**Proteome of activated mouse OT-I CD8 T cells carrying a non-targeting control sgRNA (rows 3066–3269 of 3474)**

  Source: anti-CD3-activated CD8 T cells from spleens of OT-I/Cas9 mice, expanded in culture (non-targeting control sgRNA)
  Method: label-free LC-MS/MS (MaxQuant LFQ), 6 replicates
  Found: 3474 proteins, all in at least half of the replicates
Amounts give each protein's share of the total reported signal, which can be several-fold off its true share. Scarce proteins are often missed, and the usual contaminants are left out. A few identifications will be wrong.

| rank | gene name | amount (ppm) |
| --- | --- | --- |
| 3066 | Sap130 | 20 |
| 3067 | Nudcd1 | 20 |
| 3068 | Cdk12 | 20 |
| 3069 | Ptpn23 | 20 |
| 3070 | Nsd3 | 20 |
| 3071 | Prkrip1 | 20 |
| 3072 | Dph6 | 20 |
| 3073 | Cnot3 | 20 |
| 3074 | Ncbp1 | 20 |
| 3075 | Ppp1r12c | 20 |
| 3076 | Eif1b | 20 |
| 3077 | Adprh | 20 |
| 3078 | Atl3 | 20 |
| 3079 | Rngtt | 20 |
| 3080 | Strip1 | 20 |
| 3081 | Kin | 20 |
| 3082 | Vrk3 | 20 |
| 3083 | Slc7a1 | 20 |
| 3084 | Ptcd3 | 20 |
| 3085 | Stxbp5 | 20 |
| 3086 | Rpusd2 | 20 |
| 3087 | Erlin2 | 20 |
| 3088 | Card11 | 20 |
| 3089 | Ap1g1 | 20 |
| 3090 | Rheb | 20 |
| 3091 | Cytip | 20 |
| 3092 | Gns | 20 |
| 3093 | Tex264 | 20 |
| 3094 | Mier1 | 20 |
| 3095 | Bcl10 | 20 |
| 3096 | Gosr1 | 20 |
| 3097 | Amdhd2 | 20 |
| 3098 | Exoc3 | 20 |
| 3099 | Ipo9 | 20 |
| 3100 | Znf598 | 20 |
| 3101 | Trip13 | 20 |
| 3102 | Gins3 | 20 |
| 3103 | Gusb | 20 |
| 3104 | Ankrd13a | 19 |
| 3105 | Mrpl57 | 19 |
| 3106 | Snx9 | 19 |
| 3107 | Uxs1 | 19 |
| 3108 | Ntpcr | 19 |
| 3109 | Derpc | 19 |
| 3110 | Sp2 | 19 |
| 3111 | Clcc1 | 19 |
| 3112 | Hscb | 19 |
| 3113 | Chd8 | 19 |
| 3114 | Pdcd6 | 19 |
| 3115 | Nudt16 | 19 |
| 3116 | Wdr89 | 19 |
| 3117 | Ccnd3 | 19 |
| 3118 | Parp10 | 19 |
| 3119 | Ubac2 | 19 |
| 3120 | Sp3 | 19 |
| 3121 | Mrpl55 | 19 |
| 3122 | Ecsit | 19 |
| 3123 | Scyl1 | 19 |
| 3124 | Nhlrc2 | 19 |
| 3125 | Sec11a | 19 |
| 3126 | Exoc5 | 19 |
| 3127 | Arhgap17 | 19 |
| 3128 | Nat2 | 19 |
| 3129 | Ddx50 | 19 |
| 3130 | Med28 | 19 |
| 3131 | Nfkbib | 19 |
| 3132 | Timeless | 19 |
| 3133 | Prim2 | 18 |
| 3134 | Itgav | 18 |
| 3135 | Vps13a | 18 |
| 3136 | Usp8 | 18 |
| 3137 | Slain2 | 18 |
| 3138 | Stam2 | 18 |
| 3139 | Mpp1 | 18 |
| 3140 | Kdm3b | 18 |
| 3141 | Tmem120a | 18 |
| 3142 | Arfgap3 | 18 |
| 3143 | Mnat1 | 18 |
| 3144 | Aspscr1 | 18 |
| 3145 | Srbd1 | 18 |
| 3146 | Morc3 | 18 |
| 3147 | Ctsc | 18 |
| 3148 | Gins1 | 18 |
| 3149 | Use1 | 18 |
| 3150 | Ccnd2 | 18 |
| 3151 | Ndufb7 | 18 |
| 3152 | Fcho1 | 18 |
| 3153 | Rsrc1 | 18 |
| 3154 | Ppp1r9b | 18 |
| 3155 | Rnf31 | 18 |
| 3156 | Cisd2 | 18 |
| 3157 | Akt1 | 18 |
| 3158 | Nkrf | 18 |
| 3159 | Phc3 | 18 |
| 3160 | Mettl3 | 17 |
| 3161 | Gaa | 17 |
| 3162 | Nsun5 | 17 |
| 3163 | Mfn1 | 17 |
| 3164 | Pou2f1/Pou2f2 | 17 |
| 3165 | Pfkm | 17 |
| 3166 | Ptrhd1 | 17 |
| 3167 | Dnajc21 | 17 |
| 3168 | Pinx1 | 17 |
| 3169 | Scrib | 17 |
| 3170 | Tmx2 | 17 |
| 3171 | Ubfd1 | 17 |
| 3172 | Tubgcp2 | 17 |
| 3173 | Ccdc59 | 17 |
| 3174 | Mapkapk3 | 17 |
| 3175 | Vma12 | 17 |
| 3176 | Uap1l1 | 17 |
| 3177 | Aldh4a1 | 17 |
| 3178 | Galnt7 | 17 |
| 3179 | Pi4ka | 17 |
| 3180 | Ndufa11 | 17 |
| 3181 | Usp36 | 17 |
| 3182 | Cc2d1a | 17 |
| 3183 | Rpp38 | 17 |
| 3184 | Commd1 | 17 |
| 3185 | Arl6ip4 | 17 |
| 3186 | Mettl26 | 17 |
| 3187 | Haus4 | 17 |
| 3188 | Dgcr8 | 17 |
| 3189 | Exoc4 | 17 |
| 3190 | Fto | 16 |
| 3191 | Vat1 | 16 |
| 3192 | Clptm1 | 16 |
| 3193 | Orc2 | 16 |
| 3194 | Washc3 | 16 |
| 3195 | Gnpda1 | 16 |
| 3196 | Rbm33 | 16 |
| 3197 | Ehd3 | 16 |
| 3198 | Ttc5 | 16 |
| 3199 | Snrnp27 | 16 |
| 3200 | Stx17 | 16 |
| 3201 | Gclc | 16 |
| 3202 | Ppp4r1 | 16 |
| 3203 | Ikbkb | 16 |
| 3204 | Mecp2 | 16 |
| 3205 | Aldh2 | 16 |
| 3206 | Ugdh | 16 |
| 3207 | Vcpip1 | 16 |
| 3208 | Ilf2 | 16 |
| 3209 | Hdac7 | 16 |
| 3210 | Akap9 | 16 |
| 3211 | Apip | 16 |
| 3212 | Gramd4 | 16 |
| 3213 | Isoc1 | 16 |
| 3214 | Gle1 | 16 |
| 3215 | Yju2 | 16 |
| 3216 | Mpp7 | 16 |
| 3217 | Ubl7 | 15 |
| 3218 | Pdzd8 | 15 |
| 3219 | Cic | 15 |
| 3220 | Znf281 | 15 |
| 3221 | Cox20 | 15 |
| 3222 | Noa1 | 15 |
| 3223 | Znf280c | 15 |
| 3224 | Them6 | 15 |
| 3225 | Nab2 | 15 |
| 3226 | Nudt4 | 15 |
| 3227 | Sfswap | 15 |
| 3228 | Dynlt1 | 15 |
| 3229 | Mrps15 | 15 |
| 3230 | Alkbh3 | 15 |
| 3231 | Scrn2 | 15 |
| 3232 | Acy1 | 15 |
| 3233 | Shcbp1 | 15 |
| 3234 | Ints6 | 15 |
| 3235 | Mzt2 | 15 |
| 3236 | Sbf1 | 15 |
| 3237 | Trim21 | 15 |
| 3238 | Rnaseh2b | 15 |
| 3239 | Myo1e | 15 |
| 3240 | Eno3 | 15 |
| 3241 | Naxe | 15 |
| 3242 | Znf326 | 15 |
| 3243 | Rgs19 | 15 |
| 3244 | Dhx8 | 15 |
| 3245 | Vps45 | 15 |
| 3246 | Mgat1 | 15 |
| 3247 | Mlf2 | 15 |
| 3248 | Nup42 | 15 |
| 3249 | Galnt2 | 15 |
| 3250 | Senp1 | 14 |
| 3251 | Ddx55 | 14 |
| 3252 | Nucb2 | 14 |
| 3253 | Smarcd1 | 14 |
| 3254 | Rabgef1 | 14 |
| 3255 | Haus1 | 14 |
| 3256 | Araf | 14 |
| 3257 | Bcl2l11 | 14 |
| 3258 | Prkd2 | 14 |
| 3259 | Ppox | 14 |
| 3260 | Synj1 | 14 |
| 3261 | Creg1 | 14 |
| 3262 | Arhgap25 | 14 |
| 3263 | Batf3 | 14 |
| 3264 | Clns1a | 14 |
| 3265 | Cbr4 | 14 |
| 3266 | Kyat3 | 14 |
| 3267 | Nt5c2 | 14 |
| 3268 | Ccdc25 | 14 |
| 3269 | Ppp3ca | 14 |